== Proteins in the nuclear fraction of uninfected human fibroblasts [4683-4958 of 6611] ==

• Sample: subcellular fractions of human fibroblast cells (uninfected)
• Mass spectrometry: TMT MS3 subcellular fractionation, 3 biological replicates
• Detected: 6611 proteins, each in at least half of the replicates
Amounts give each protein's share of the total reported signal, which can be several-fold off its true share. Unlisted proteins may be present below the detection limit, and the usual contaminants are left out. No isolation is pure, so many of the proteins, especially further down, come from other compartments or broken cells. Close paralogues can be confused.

STIM2 [Q9P246]: 34 ppm; STK25 [O00506]: 34 ppm; DMXL1 [Q9Y485]: 34 ppm; GNAI3 [P08754]: 34 ppm; TMCO3 [Q6UWJ1]: 34 ppm; NEDD4L [Q96PU5]: 34 ppm; NUBPL [Q8TB37]: 34 ppm; RPL26 [P61254]: 34 ppm; STX10 [O60499]: 34 ppm; KIF3B [O15066]: 34 ppm; SELENOM [Q8WWX9]: 34 ppm; VPS25 [Q9BRG1]: 34 ppm; LAYN [Q6UX15]: 34 ppm; RHBDF1 [Q96CC6]: 34 ppm; FASTKD5 [Q7L8L6]: 34 ppm; PTPA [Q15257]: 34 ppm; ENTPD4 [Q9Y227]: 34 ppm; PLEKHO2 [Q8TD55]: 34 ppm; NRDE2 [Q9H7Z3]: 34 ppm; MAFG [O15525]: 34 ppm; PDE1C [Q14123]: 34 ppm; MTSS2 [Q765P7]: 34 ppm; DPY30 [Q9C005]: 34 ppm; CRYZL1 [O95825]: 34 ppm; ANTXR1 [Q9H6X2]: 33 ppm; ICAM5 [Q9UMF0]: 33 ppm.
SUPT20H [Q8NEM7]: 33 ppm; APBB2 [Q92870]: 33 ppm; TOR3A [Q9H497]: 33 ppm; TKFC [Q3LXA3]: 33 ppm; PRPSAP2 [O60256]: 33 ppm; BAG4 [O95429]: 33 ppm; DENND4A [Q7Z401]: 33 ppm; TMEM97 [Q5BJF2]: 33 ppm; MARF1 [Q9Y4F3]: 33 ppm; AP4E1 [Q9UPM8]: 33 ppm; TENT2 [Q6PIY7]: 33 ppm; ABCB6 [Q9NP58]: 33 ppm; LAMP2 [P13473]: 33 ppm; R3HCC1 [Q9Y3T6]: 33 ppm; ZCCHC24 [Q8N2G6]: 33 ppm; MRI1 [Q9BV20]: 33 ppm; CD99L2 [Q8TCZ2]: 33 ppm; MAP3K6 [O95382]: 33 ppm; MBLAC2 [Q68D91]: 33 ppm; AK5 [Q9Y6K8]: 33 ppm; TIMM8A [O60220]: 33 ppm; CDR2 [Q01850]: 33 ppm; GPHN [Q9NQX3]: 33 ppm; TRAF5 [O00463]: 33 ppm; PPP6R1 [Q9UPN7]: 33 ppm; RAF1 [P04049]: 33 ppm.
CCNYL1 [Q8N7R7]: 33 ppm; QTRT1 [Q9BXR0]: 33 ppm; PAXX [Q9BUH6]: 33 ppm; PSMB10 [P40306]: 33 ppm; TCEAL3 [Q969E4]: 33 ppm; ST3GAL1 [Q11201]: 33 ppm; AP5M1 [Q9H0R1]: 33 ppm; RAD1 [O60671]: 33 ppm; VMA12 [Q8N511]: 33 ppm; ZNF277 [Q9NRM2]: 33 ppm; PLCD1 [P51178]: 33 ppm; AGPAT5 [Q9NUQ2]: 33 ppm; VAMP2 [P63027]: 33 ppm; PPP3CB [P16298]: 33 ppm; GNAO1 [P09471]: 33 ppm; RNASET2 [O00584]: 33 ppm; TRIM21 [P19474]: 33 ppm; BAD [Q92934]: 33 ppm; PRKACA [P17612]: 33 ppm; AGAP3 [Q96P47]: 33 ppm; PI4KB [Q9UBF8]: 33 ppm; SPRYD4 [Q8WW59]: 33 ppm; ITPR1 [Q14643]: 33 ppm; COMMD9 [Q9P000]: 33 ppm; TPRKB [Q9Y3C4]: 33 ppm; NTM [Q9P121]: 33 ppm.
RAB15 [P59190]: 33 ppm; CD276 [Q5ZPR3]: 33 ppm; SCAPER [Q9BY12]: 33 ppm; BCAM [P50895]: 33 ppm; TIGAR [Q9NQ88]: 33 ppm; RGS3 [P49796]: 33 ppm; PLAT [P00750]: 33 ppm; RABL6 [Q3YEC7]: 33 ppm; OLFML3 [Q9NRN5]: 33 ppm; E2F4 [Q16254]: 33 ppm; ZFYVE1 [Q9HBF4]: 33 ppm; TMED3 [Q9Y3Q3]: 33 ppm; BECN1 [Q14457]: 33 ppm; GLI2 [P10070]: 33 ppm; KATNB1 [Q9BVA0]: 33 ppm; TUBGCP5 [Q96RT8]: 32 ppm; ARFRP1 [Q13795]: 32 ppm; MRM1 [Q6IN84]: 32 ppm; ARL6IP1 [Q15041]: 32 ppm; NISCH [Q9Y2I1]: 32 ppm; WASHC2C [Q9Y4E1]: 32 ppm; TIPRL [O75663]: 32 ppm; TFCP2 [Q12800]: 32 ppm; TAF10 [Q12962]: 32 ppm; TCP11L1 [Q9NUJ3]: 32 ppm; RPIA [P49247]: 32 ppm.
ZNF629 [Q9UEG4]: 32 ppm; CEP97 [Q8IW35]: 32 ppm; ANAPC2 [Q9UJX6]: 32 ppm; BAG1 [Q99933]: 32 ppm; DHX40 [Q8IX18]: 32 ppm; UNK [Q9C0B0]: 32 ppm; ACP1 [P24666]: 32 ppm; ARMC6 [Q6NXE6]: 32 ppm; STRBP [Q96SI9]: 32 ppm; SMURF1 [Q9HCE7]: 32 ppm; CHRM2 [P08172]: 32 ppm; TMT1A [Q9H8H3]: 32 ppm; FAT4 [Q6V0I7]: 32 ppm; NCK1 [P16333]: 32 ppm; SNX25 [Q9H3E2]: 32 ppm; SCD5 [Q86SK9]: 32 ppm; BORCS6 [Q96GS4]: 32 ppm; CCDC97 [Q96F63]: 32 ppm; YIPF3 [Q9GZM5]: 32 ppm; FPGS [Q05932]: 32 ppm; C11orf98 [E9PRG8]: 32 ppm; FBXO5 [Q9UKT4]: 32 ppm; ZWILCH [Q9H900]: 32 ppm; IFT74 [Q96LB3]: 32 ppm; GPR89A [B7ZAQ6]: 32 ppm; TFPI2 [P48307]: 32 ppm.
PYCR3 [Q53H96]: 32 ppm; GAA [P10253]: 32 ppm; COMMD7 [Q86VX2]: 32 ppm; RALGAPA1 [Q6GYQ0]: 32 ppm; HLA-C [P10321]: 32 ppm; PCBP4 [P57723]: 32 ppm; TRMT112 [Q9UI30]: 32 ppm; LCOR [Q96JN0]: 32 ppm; GNB1L [Q9BYB4]: 32 ppm; AFAP1L1 [Q8TED9]: 32 ppm; GLUL [P15104]: 32 ppm; EVI5 [O60447]: 32 ppm; WDR47 [O94967]: 32 ppm; GGT7 [Q9UJ14]: 32 ppm; CBX4 [O00257]: 32 ppm; NIF3L1 [Q9GZT8]: 31 ppm; RAP2B [P61225]: 31 ppm; TEP1 [Q99973]: 31 ppm; ECD [O95905]: 31 ppm; DPP7 [Q9UHL4]: 31 ppm; SLC1A4 [P43007]: 31 ppm; FBXL6 [Q8N531]: 31 ppm; C1orf198 [Q9H425]: 31 ppm; EDEM1 [Q92611]: 31 ppm; GTPBP2 [Q9BX10]: 31 ppm; HDAC7 [Q8WUI4]: 31 ppm.
GMNN [O75496]: 31 ppm; CCDC92 [Q53HC0]: 31 ppm; ZNF24 [P17028]: 31 ppm; MRPS33 [Q9Y291]: 31 ppm; CORO2B [Q9UQ03]: 31 ppm; NEU1 [Q99519]: 31 ppm; GUK1 [Q16774]: 31 ppm; SNF8 [Q96H20]: 31 ppm; UBXN6 [Q9BZV1]: 31 ppm; SAMD1 [Q6SPF0]: 31 ppm; FLAD1 [Q8NFF5]: 31 ppm; COL4A1 [P02462]: 31 ppm; CDH6 [P55285]: 31 ppm; LATS1 [O95835]: 31 ppm; PNPLA8 [Q9NP80]: 31 ppm; CLOCK [O15516]: 31 ppm; TAF5 [Q15542]: 31 ppm; TMUB1 [Q9BVT8]: 31 ppm; PRXL2C [Q7RTV5]: 31 ppm; SMAP1 [Q8IYB5]: 31 ppm; MTHFS [P49914]: 31 ppm; IFT81 [Q8WYA0]: 31 ppm; PYGO2 [Q9BRQ0]: 31 ppm; PDSS2 [Q86YH6]: 31 ppm; AGO3 [Q9H9G7]: 31 ppm; COX11 [Q9Y6N1]: 31 ppm.
HACD1 [B0YJ81]: 31 ppm; GPALPP1 [Q8IXQ4]: 31 ppm; POLR3D [P05423]: 31 ppm; MAPK7 [Q13164]: 31 ppm; ITFG1 [Q8TB96]: 31 ppm; MBIP [Q9NS73]: 31 ppm; WDR7 [Q9Y4E6]: 31 ppm; VEPH1 [Q14D04]: 31 ppm; ADGRA2 [Q96PE1]: 31 ppm; MCUR1 [Q96AQ8]: 31 ppm; POLE2 [P56282]: 31 ppm; DCHS1 [Q96JQ0]: 31 ppm; WDR59 [Q6PJI9]: 31 ppm; HPS6 [Q86YV9]: 31 ppm; KATNA1 [O75449]: 31 ppm; CAMK4 [Q16566]: 31 ppm; MPV17 [P39210]: 31 ppm; NPEPL1 [Q8NDH3]: 31 ppm; GINS2 [Q9Y248]: 31 ppm; MANBAL [Q9NQG1]: 31 ppm; POLK [Q9UBT6]: 31 ppm; KAT5 [Q92993]: 31 ppm; ZSWIM8 [A7E2V4]: 31 ppm; GATB [O75879]: 31 ppm; BCAS3 [Q9H6U6]: 31 ppm; CHRAC1 [Q9NRG0]: 31 ppm.
LRCH2 [Q5VUJ6]: 31 ppm; COG8 [Q96MW5]: 31 ppm; SNX30 [Q5VWJ9]: 31 ppm; TUBGCP6 [Q96RT7]: 31 ppm; SOS1 [Q07889]: 31 ppm; TRAPPC10 [P48553]: 31 ppm; COASY [Q13057]: 31 ppm; WDR35 [Q9P2L0]: 31 ppm; LPXN [O60711]: 31 ppm; UQCRH [P07919]: 31 ppm; RALBP1 [Q15311]: 31 ppm; IFNGR1 [P15260]: 31 ppm; SYNJ2BP [P57105]: 31 ppm; UBN2 [Q6ZU65]: 31 ppm; TRAF6 [Q9Y4K3]: 31 ppm; BAX [Q07812]: 31 ppm; IDUA [P35475]: 31 ppm; XPNPEP3 [Q9NQH7]: 30 ppm; OVCA2 [Q8WZ82]: 30 ppm; PDF [Q9HBH1]: 30 ppm; OCIAD2 [Q56VL3]: 30 ppm; SLC25A15 [Q9Y619]: 30 ppm; MTFR1L [Q9H019]: 30 ppm; GPAA1 [O43292]: 30 ppm; TGFBR2 [P37173]: 30 ppm; MTMR9 [Q96QG7]: 30 ppm.
NCDN [Q9UBB6]: 30 ppm; VTI1B [Q9UEU0]: 30 ppm; PLD3 [Q8IV08]: 30 ppm; CORO1A [P31146]: 30 ppm; H3-3A [P84243]: 30 ppm; NABP2 [Q9BQ15]: 30 ppm; PM20D2 [Q8IYS1]: 30 ppm; TTC19 [Q6DKK2]: 30 ppm; CTPS2 [Q9NRF8]: 30 ppm; GNPTG [Q9UJJ9]: 30 ppm; USP32 [Q8NFA0]: 30 ppm; NUDT12 [Q9BQG2]: 30 ppm; CCNL2 [Q96S94]: 30 ppm; MSRA [Q9UJ68]: 30 ppm; B4GALT1 [P15291]: 30 ppm; THEM4 [Q5T1C6]: 30 ppm; TTI1 [O43156]: 30 ppm; TIMM22 [Q9Y584]: 30 ppm; CDS2 [O95674]: 30 ppm; HAGH [Q16775]: 30 ppm; VAMP5 [O95183]: 30 ppm; TMEM126A [Q9H061]: 30 ppm; MED28 [Q9H204]: 30 ppm; ZC3HAV1L [Q96H79]: 30 ppm; DKK1 [O94907]: 30 ppm; CYLD [Q9NQC7]: 30 ppm.
FAM204A [Q9H8W3]: 30 ppm; DERPC [P0CG12]: 30 ppm; ARSA [P15289]: 30 ppm; HAUS3 [Q68CZ6]: 30 ppm; UBE2E3 [Q969T4]: 30 ppm; BCL7B [Q9BQE9]: 30 ppm; KIAA0319L [Q8IZA0]: 30 ppm; GPX1 [P07203]: 30 ppm; PDE4DIP [Q5VU43]: 30 ppm; MTARC2 [Q969Z3]: 30 ppm; CHEK2 [O96017]: 30 ppm; SRA1 [Q9HD15]: 30 ppm; LRP2 [P98164]: 30 ppm; LIX1L [Q8IVB5]: 30 ppm; COLGALT2 [Q8IYK4]: 30 ppm; PRAG1 [Q86YV5]: 30 ppm.